Title: Proteins from human HEK293T cell lysate captured by recombinant nucleosomes compared with empty beads (rows 1–294 of 589)

Nucleosomes were assembled from recombinant human core histones wrapped around a DNA fragment carrying a desthiobiotin tag. They were immobilised on streptavidin beads and incubated with HEK293T cell lysate, and bound proteins were eluted with biotin. Beads without any bait were processed the same way to show which proteins stick to the beads alone.

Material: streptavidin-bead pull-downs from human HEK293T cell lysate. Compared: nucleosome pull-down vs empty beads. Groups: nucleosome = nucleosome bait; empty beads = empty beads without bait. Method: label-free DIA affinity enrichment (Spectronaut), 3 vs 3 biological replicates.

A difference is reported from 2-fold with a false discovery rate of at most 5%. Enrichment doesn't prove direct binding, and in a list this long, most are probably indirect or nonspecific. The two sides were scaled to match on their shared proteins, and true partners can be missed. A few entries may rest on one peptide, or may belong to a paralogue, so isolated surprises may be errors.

Of 1407 proteins compared, 589 were enriched.

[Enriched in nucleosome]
• MSH2, DNA mismatch repair protein Msh2 | 280-fold
• H1-10, Histone H1.10 | 220-fold
• SUB1, Activated RNA polymerase II transcriptional coactivator p15 | 150-fold
• PARP2, Poly [ADP-ribose] polymerase 2 | 130-fold
• CHD1L, Chromodomain-helicase-DNA-binding protein 1-like | 130-fold
• THYN1, Thymocyte nuclear protein 1 | 120-fold
• ACD, Adrenocortical dysplasia protein homolog | 120-fold
• MSH6, DNA mismatch repair protein Msh6 | 120-fold
• POLR3E, DNA-directed RNA polymerase III subunit RPC5 | 110-fold
• SSBP1, Single-stranded DNA-binding protein, mitochondrial | 110-fold
• HMGB3, High mobility group protein B3 | 100-fold
• HMGN5, High mobility group nucleosome-binding domain-containing protein 5 | 86-fold
• POLR3D, DNA-directed RNA polymerase III subunit RPC4 | 78-fold
• PKM, Pyruvate kinase PKM | 78-fold
• POLR3F, DNA-directed RNA polymerase III subunit RPC6 | 73-fold
• HMGA1, High mobility group protein HMG-I/HMG-Y | 70-fold
• POLR3C, DNA-directed RNA polymerase III subunit RPC3 | 70-fold
• HMGB2, High mobility group protein B2 | 70-fold
• H1-4, Histone H1.4 | 68-fold
• HMGN2, Non-histone chromosomal protein HMG-17 | 67-fold
• H1-3, Histone H1.3 | 64-fold
• H1-2, Histone H1.2 | 60-fold
• CDC27, Cell division cycle protein 27 homolog | 53-fold
• RECQL, ATP-dependent DNA helicase Q1 | 53-fold
• RPA2, Replication protein A 32 kDa subunit | 52-fold
• POLR3A, DNA-directed RNA polymerase III subunit RPC1 | 52-fold
• CDX2, Homeobox protein CDX-2 | 52-fold
• POLR3G, DNA-directed RNA polymerase III subunit RPC7 | 47-fold
• VRK1, Serine/threonine-protein kinase VRK1 | 47-fold
• H1-0, Histone H1.0 | 46-fold
• PARP1, Poly [ADP-ribose] polymerase 1 | 45-fold
• RPA1, Replication protein A 70 kDa DNA-binding subunit | 44-fold
• APOBEC3C, DNA dC->dU-editing enzyme APOBEC-3C | 42-fold
• RPA3, Replication protein A 14 kDa subunit | 40-fold
• XRCC1, DNA repair protein XRCC1 | 40-fold
• HMGB1, High mobility group protein B1 | 40-fold
• HLTF, Helicase-like transcription factor | 40-fold
• DNMT1, DNA (cytosine-5)-methyltransferase 1 | 36-fold
• LIG3, DNA ligase 3 | 36-fold
• RCC1, Regulator of chromosome condensation | 35-fold
• POLR1C, DNA-directed RNA polymerases I and III subunit RPAC1 | 35-fold
• RCC2, Protein RCC2 | 35-fold
• DDX11, ATP-dependent DNA helicase DDX11 | 34-fold
• NFYC, Nuclear transcription factor Y subunit gamma | 33-fold
• BANF1, Barrier-to-autointegration factor | 33-fold
• HNRNPD, Heterogeneous nuclear ribonucleoprotein D0 | 33-fold
• POLR3B, DNA-directed RNA polymerase III subunit RPC2 | 31-fold
• FEN1, Flap endonuclease 1 | 30-fold
• CNBP, CCHC-type zinc finger nucleic acid binding protein | 29-fold
• POLR1A, DNA-directed RNA polymerase I subunit RPA1 | 29-fold
• P3H4, Endoplasmic reticulum protein SC65 | 27-fold
• POLR1D, DNA-directed RNA polymerases I and III subunit RPAC2 | 27-fold
• CLASP1, CLIP-associating protein 1 | 27-fold
• PHF14, PHD finger protein 14 | 27-fold
• SH3PXD2B, SH3 and PX domain-containing protein 2B | 27-fold
• CRCP, DNA-directed RNA polymerase III subunit RPC9 | 26-fold
• TTF2, Transcription termination factor 2 | 23-fold
• PURB, Transcriptional regulator protein Pur-beta | 23-fold
• APEX1, DNA repair nuclease/redox regulator APEX1 | 23-fold
• CLASP2, CLIP-associating protein 2 | 23-fold
• RAN, GTP-binding nuclear protein Ran | 22-fold
• MCTS1, Malignant T-cell-amplified sequence 1 | 21-fold
• MAP4, Microtubule-associated protein 4 | 21-fold
• EXOSC8, Exosome complex component RRP43 | 21-fold
• DEK, Protein DEK | 21-fold
• NUMA1, Nuclear mitotic apparatus protein 1 | 21-fold
• NACA, Nascent polypeptide-associated complex subunit alpha, muscle-specific form | 21-fold
• CDC20, Cell division cycle protein 20 homolog | 20-fold
• NCL, Nucleolin | 20-fold
• MORF4L2, Mortality factor 4-like protein 2 | 20-fold
• DDB1, DNA damage-binding protein 1 | 20-fold
• MACROH2A1, Core histone macro-H2A.1 | 19-fold
• HP1BP3, Heterochromatin protein 1-binding protein 3 | 19-fold
• MRM3, rRNA methyltransferase 3, mitochondrial | 19-fold
• MCM10, Protein MCM10 homolog | 18-fold
• PSMC2, 26S proteasome regulatory subunit 7 | 18-fold
• INTS3, Integrator complex subunit 3 | 18-fold
• HNRNPAB, Heterogeneous nuclear ribonucleoprotein A/B | 17-fold
• UHRF1, E3 ubiquitin-protein ligase UHRF1 | 17-fold
• TFAM, Transcription factor A, mitochondrial | 17-fold
• CEP170, Centrosomal protein of 170 kDa | 17-fold
• MACROH2A2, Core histone macro-H2A.2 | 17-fold
• TERF2, Telomeric repeat-binding factor 2 | 17-fold
• HELLS, Lymphoid-specific helicase | 17-fold
• GPATCH1, G patch domain-containing protein 1 | 16-fold
• SUPT4H1, Transcription elongation factor SPT4 | 16-fold
• EXOSC5, Exosome complex component RRP46 | 16-fold
• MPHOSPH6, M-phase phosphoprotein 6 | 16-fold
• CWF19L1, CWF19-like protein 1 | 16-fold
• CMAS, N-acylneuraminate cytidylyltransferase | 16-fold
• MDN1, Midasin | 16-fold
• DBR1, Lariat debranching enzyme | 16-fold
• DHX36, ATP-dependent DNA/RNA helicase DHX36 | 16-fold
• DIS3, Exosome complex exonuclease RRP44 | 15-fold
• H2AC21, Histone H2A type 2-B | 15-fold
• GLO1, Lactoylglutathione lyase | 15-fold
• CKAP5, Cytoskeleton-associated protein 5 | 15-fold
• HOXA5, Homeobox protein Hox-A5 | 15-fold
• EXOSC3, Exosome complex component RRP40 | 15-fold
• TOP1, DNA topoisomerase 1 | 14-fold
• CGGBP1, CGG triplet repeat-binding protein 1 | 14-fold
• INTS6, Integrator complex subunit 6 | 14-fold
• DRAP1, Dr1-associated corepressor | 14-fold
• STT3B, Dolichyl-diphosphooligosaccharide--protein glycosyltransferase subunit STT3B | 14-fold
• TMED9, Transmembrane emp24 domain-containing protein 9 | 14-fold
• RBPJ, Recombining binding protein suppressor of hairless | 14-fold
• EXOSC6, Exosome complex component MTR3 | 13-fold
• NAP1L1, Nucleosome assembly protein 1-like 1 | 13-fold
• SMARCE1, SWI/SNF-related matrix-associated actin-dependent regulator of chromatin subfamily E member 1 | 13-fold
• GAPDH, Glyceraldehyde-3-phosphate dehydrogenase | 13-fold
• SRBD1, S1 RNA-binding domain-containing protein 1 | 13-fold
• HNRNPU, Heterogeneous nuclear ribonucleoprotein U | 13-fold
• PIN4, Peptidyl-prolyl cis-trans isomerase NIMA-interacting 4 | 13-fold
• EXOSC7, Exosome complex component RRP42 | 13-fold
• CKAP2, Cytoskeleton-associated protein 2 | 13-fold
• KIF2A, Kinesin-like protein KIF2A | 13-fold
• SEPTIN11, Septin-11 | 13-fold
• RFC1, Replication factor C subunit 1 | 12-fold
• DNA2, DNA replication ATP-dependent helicase/nuclease DNA2 | 12-fold
• LMNA, Prelamin-A/C | 12-fold
• EXOSC1, Exosome complex component CSL4 | 12-fold
• ALKBH2, DNA oxidative demethylase ALKBH2 | 12-fold
• SS18, Protein SSXT | 12-fold
• DPF2, Zinc finger protein ubi-d4 | 11-fold
• RIOX2, Ribosomal oxygenase 2 | 11-fold
• MARK3, MAP/microtubule affinity-regulating kinase 3 | 11-fold
• RFC3, Replication factor C subunit 3 | 11-fold
• HNRNPDL, Heterogeneous nuclear ribonucleoprotein D-like | 11-fold
• NUP50, Nuclear pore complex protein Nup50 | 11-fold
• TIMM13, Mitochondrial import inner membrane translocase subunit Tim13 | 11-fold
• USF1, Upstream stimulatory factor 1 | 11-fold
• WDR5, WD repeat-containing protein 5 | 11-fold
• SEPTIN9, Septin-9 | 10-fold
• EXOSC10, Exosome complex component 10 | 10-fold
• TUBG1, Tubulin gamma-1 chain | 10-fold
• SUZ12, Polycomb protein SUZ12 | 10-fold
• H2AC20/H2AC18, Histone H2A type 2-C | 10-fold
• BTRC, F-box/WD repeat-containing protein 1A | 10-fold
• TMPO, Lamina-associated polypeptide 2, isoform alpha | 9.8-fold
• NAP1L4, Nucleosome assembly protein 1-like 4 | 9.8-fold
• LMNB1, Lamin-B1 | 9.8-fold
• SMC4, Structural maintenance of chromosomes protein 4 | 9.7-fold
• LBR, Delta(14)-sterol reductase LBR | 9.6-fold
• LMNB2, Lamin-B2 | 9.4-fold
• ASF1A, Histone chaperone ASF1A | 9.4-fold
• GATAD2A, Transcriptional repressor p66-alpha | 9.4-fold
• RBM3, RNA-binding protein 3 | 9.3-fold

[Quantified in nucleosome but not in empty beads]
• MPG, DNA-3-methyladenine glycosylase | 3/3 replicates
• MGME1, Mitochondrial genome maintenance exonuclease 1 | 3/3 replicates
• DDB2, DNA damage-binding protein 2 | 3/3 replicates
• RAC2/RAC3/RAC1, Ras-related C3 botulinum toxin substrate 2 | 3/3 replicates
• C1orf167, Uncharacterized protein C1orf167 | 3/3 replicates
• CSE1L, Exportin-2 | 3/3 replicates
• SMARCAL1, SWI/SNF-related matrix-associated actin-dependent regulator of chromatin subfamily A-like protein 1 | 3/3 replicates
• POLR3K, DNA-directed RNA polymerase III subunit RPC10 | 3/3 replicates
• XPA, DNA repair protein complementing XP-A cells | 3/3 replicates
• PDCD5, Programmed cell death protein 5 | 3/3 replicates
• DENR, Density-regulated protein | 3/3 replicates
• DDX11L8, Putative ATP-dependent DNA helicase DDX11-like protein 8 | 3/3 replicates
• ANAPC16, Anaphase-promoting complex subunit 16 | 3/3 replicates
• USP48, Ubiquitin carboxyl-terminal hydrolase 48 | 3/3 replicates
• DLX2, Homeobox protein DLX-2 | 3/3 replicates
• TBP, TATA-box-binding protein | 3/3 replicates
• VN1R2, Vomeronasal type-1 receptor 2 | 3/3 replicates
• ANAPC15, Anaphase-promoting complex subunit 15 | 3/3 replicates
• CDC23, Cell division cycle protein 23 homolog | 3/3 replicates
• ALDH9A1, 4-trimethylaminobutyraldehyde dehydrogenase | 3/3 replicates
• DLGAP5, Disks large-associated protein 5 | 3/3 replicates
• URI1, Unconventional prefoldin RPB5 interactor 1 | 3/3 replicates
• CDC16, Cell division cycle protein 16 homolog | 3/3 replicates
• NFYA, Nuclear transcription factor Y subunit alpha | 3/3 replicates
• PDCL3, Phosducin-like protein 3 | 3/3 replicates
• NDUFAF7, Protein arginine methyltransferase NDUFAF7, mitochondrial | 3/3 replicates
• HPF1, Histone PARylation factor 1 | 3/3 replicates
• CENPX, Centromere protein X | 3/3 replicates
• USP3, Ubiquitin carboxyl-terminal hydrolase 3 | 3/3 replicates
• SAMD1, Sterile alpha motif domain-containing protein 1 | 3/3 replicates
• INTS5, Integrator complex subunit 5 | 3/3 replicates
• CTDSPL2, CTD small phosphatase-like protein 2 | 3/3 replicates
• C1orf174, UPF0688 protein C1orf174 | 3/3 replicates
• ERCC2, General transcription and DNA repair factor IIH helicase subunit XPD | 3/3 replicates
• MACROD1, ADP-ribose glycohydrolase MACROD1 | 3/3 replicates
• NEIL2, Endonuclease 8-like 2 | 3/3 replicates
• INTS8, Integrator complex subunit 8 | 3/3 replicates
• SOX2, Transcription factor SOX-2 | 3/3 replicates
• HMGN4, High mobility group nucleosome-binding domain-containing protein 4 | 3/3 replicates
• HOXB9, Homeobox protein Hox-B9 | 3/3 replicates
• BRIP1, Fanconi anemia group J protein | 3/3 replicates
• NAA40, N-alpha-acetyltransferase 40 | 3/3 replicates
• KDM2A, Lysine-specific demethylase 2A | 3/3 replicates
• TDP1, Tyrosyl-DNA phosphodiesterase 1 | 3/3 replicates
• POT1, Protection of telomeres protein 1 | 3/3 replicates
• MANF, Mesencephalic astrocyte-derived neurotrophic factor | 3/3 replicates
• RNF114, E3 ubiquitin-protein ligase RNF114 | 3/3 replicates
• INTS14, Integrator complex subunit 14 | 3/3 replicates
• TEFM, Transcription elongation factor, mitochondrial | 3/3 replicates
• POLR1G, DNA-directed RNA polymerase I subunit RPA34 | 3/3 replicates
• INTS12, Integrator complex subunit 12 | 3/3 replicates
• HOXA10, Homeobox protein Hox-A10 | 3/3 replicates
• KIF2C, Kinesin-like protein KIF2C | 3/3 replicates
• SRCAP, Helicase SRCAP | 3/3 replicates
• TEAD1, Transcriptional enhancer factor TEF-1 | 3/3 replicates
• CDCA2, Cell division cycle-associated protein 2 | 3/3 replicates
• NABP1, SOSS complex subunit B2 | 3/3 replicates
• EXO1, Exonuclease 1 | 3/3 replicates
• HOXC4, Homeobox protein Hox-C4 | 3/3 replicates
• EZH2, Histone-lysine N-methyltransferase EZH2 | 3/3 replicates
• INIP, SOSS complex subunit C | 3/3 replicates
• SMARCA1, SWI/SNF-related matrix-associated actin-dependent regulator of chromatin subfamily A member 1 | 3/3 replicates
• TEN1, CST complex subunit TEN1 | 3/3 replicates
• RACGAP1, Rac GTPase-activating protein 1 | 3/3 replicates
• MTF2, Metal-response element-binding transcription factor 2 | 3/3 replicates
• MMS22L, Protein MMS22-like | 3/3 replicates
• VPS72, Vacuolar protein sorting-associated protein 72 homolog | 3/3 replicates
• POU3F3/POU3F2/POU5F1/…, POU domain, class 3, transcription factor 3 | 3/3 replicates
• RAD54B, DNA repair and recombination protein RAD54B | 3/3 replicates
• MRFAP1, MORF4 family-associated protein 1 | 3/3 replicates
• KCNAB2, Voltage-gated potassium channel subunit beta-2 | 3/3 replicates
• RNASEH2B, Ribonuclease H2 subunit B | 3/3 replicates
• WDR76, WD repeat-containing protein 76 | 3/3 replicates
• ILK, Scaffold protein ILK | 3/3 replicates
• HMG20A, High mobility group protein 20A | 3/3 replicates
• SCML2, Sex comb on midleg-like protein 2 | 3/3 replicates
• STK35, Serine/threonine-protein kinase 35 | 3/3 replicates
• RNASEH2C, Ribonuclease H2 subunit C | 3/3 replicates
• POLR3H, DNA-directed RNA polymerase III subunit RPC8 | 3/3 replicates
• CHAF1A, Chromatin assembly factor 1 subunit A | 3/3 replicates
• ZNF768, Zinc finger protein 768 | 3/3 replicates
• MTHFSD, Methenyltetrahydrofolate synthase domain-containing protein | 3/3 replicates
• L3MBTL3, Lethal(3)malignant brain tumor-like protein 3 | 3/3 replicates
• CDC26, Anaphase-promoting complex subunit CDC26 | 3/3 replicates
• BUB1B, Mitotic checkpoint serine/threonine-protein kinase BUB1 beta | 3/3 replicates
• NCAPG, Condensin complex subunit 3 | 3/3 replicates
• RAD23B, UV excision repair protein RAD23 homolog B | 3/3 replicates
• HMGN3, High mobility group nucleosome-binding domain-containing protein 3 | 3/3 replicates
• CCNA2, Cyclin-A2 | 3/3 replicates
• MORC3, MORC family CW-type zinc finger protein 3 | 3/3 replicates
• PARVB, Beta-parvin | 3/3 replicates
• SIRT6, NAD-dependent protein deacylase sirtuin-6 | 3/3 replicates
• CTC1, CST complex subunit CTC1 | 3/3 replicates
• ANAPC13, Anaphase-promoting complex subunit 13 | 3/3 replicates
• RAD18, E3 ubiquitin-protein ligase RAD18 | 3/3 replicates
• RING1, E3 ubiquitin-protein ligase RING1 | 3/3 replicates
• ZRANB3, DNA annealing helicase and endonuclease ZRANB3 | 3/3 replicates
• RSU1, Ras suppressor protein 1 | 3/3 replicates
• FBXO28, F-box only protein 28 | 3/3 replicates
• MAP1S, Microtubule-associated protein 1S | 3/3 replicates
• DIS3L2, DIS3-like exonuclease 2 | 3/3 replicates
• RMI2, RecQ-mediated genome instability protein 2 | 3/3 replicates
• ZFP91, E3 ubiquitin-protein ligase ZFP91 | 3/3 replicates
• TINF2, TERF1-interacting nuclear factor 2 | 3/3 replicates
• NUCKS1, Nuclear ubiquitous casein and cyclin-dependent kinase substrate 1 | 3/3 replicates
• ALX4, Homeobox protein aristaless-like 4 | 3/3 replicates
• ARID1A, AT-rich interactive domain-containing protein 1A | 3/3 replicates
• DENND6A, Protein DENND6A | 3/3 replicates
• HDGFL3, Hepatoma-derived growth factor-related protein 3 | 3/3 replicates
• POLR1H, DNA-directed RNA polymerase I subunit RPA12 | 3/3 replicates
• PAK4, Serine/threonine-protein kinase PAK 4 | 3/3 replicates
• ACTR6, Actin-related protein 6 | 3/3 replicates
• TBC1D10B, TBC1 domain family member 10B | 3/3 replicates
• SHOC2, Leucine-rich repeat protein SHOC-2 | 3/3 replicates
• GTF3C5, General transcription factor 3C polypeptide 5 | 3/3 replicates
• NCAPD2, Condensin complex subunit 1 | 3/3 replicates
• AUH, Methylglutaconyl-CoA hydratase, mitochondrial | 3/3 replicates
• SUPV3L1, ATP-dependent RNA helicase SUPV3L1, mitochondrial | 3/3 replicates
• ASPH, Aspartyl/asparaginyl beta-hydroxylase | 3/3 replicates
• MCM9, DNA helicase MCM9 | 3/3 replicates
• NKX2-5, Homeobox protein Nkx-2.5 | 3/3 replicates
• KAT7, Histone acetyltransferase KAT7 | 3/3 replicates
• NKIRAS2, NF-kappa-B inhibitor-interacting Ras-like protein 2 | 3/3 replicates
• HDGF, Hepatoma-derived growth factor | 3/3 replicates
• PDS5B, Sister chromatid cohesion protein PDS5 homolog B | 3/3 replicates
• RYBP, RING1 and YY1-binding protein | 3/3 replicates
• KLHL15, Kelch-like protein 15 | 3/3 replicates
• HELQ, Helicase POLQ-like | 3/3 replicates
• SPRTN, DNA-dependent metalloprotease SPRTN | 3/3 replicates
• KIF23, Kinesin-like protein KIF23 | 3/3 replicates
• BARGIN/SH3BP1, Bargin | 3/3 replicates
• RPN2, Dolichyl-diphosphooligosaccharide--protein glycosyltransferase subunit 2 | 3/3 replicates
• FAN1, Fanconi-associated nuclease 1 | 3/3 replicates
• WDR74, WD repeat-containing protein 74 | 3/3 replicates
• GTF2A1, Transcription initiation factor IIA subunit 1 | 3/3 replicates
• WRN, Bifunctional 3'-5' exonuclease/ATP-dependent helicase WRN | 3/3 replicates
• TCF7/TCF7L1/TCF7L2/…, Transcription factor 7 | 3/3 replicates
• TICRR, Treslin | 3/3 replicates
• NEIL3, Endonuclease 8-like 3 | 3/3 replicates
• KDM2B, Lysine-specific demethylase 2B | 3/3 replicates
• RALGAPB, Ral GTPase-activating protein subunit beta | 3/3 replicates
• CHCHD7, Coiled-coil-helix-coiled-coil-helix domain-containing protein 7 | 3/3 replicates
• ENGASE, Cytosolic endo-beta-N-acetylglucosaminidase | 3/3 replicates
• TIMELESS, Protein timeless homolog | 3/3 replicates
• MND1, Meiotic nuclear division protein 1 homolog | 3/3 replicates
• TOR1AIP1, Torsin-1A-interacting protein 1 | 3/3 replicates
• DNMT3B/DNMT3A, DNA (cytosine-5)-methyltransferase 3B | 3/3 replicates

Proteins that bind DNA and chromatin dominate the enriched side: the MSH2–MSH6 mismatch-repair complex, PARP2, CHD1L, several RNA polymerase III subunits and many HMG proteins. Endogenous linker histones from the lysate (H1.2, H1.3, H1.4, H1.10) are also strongly enriched, presumably because they bound the free nucleosomes. Ribosomal proteins tend to be higher on empty beads, which fits their role as common background binders.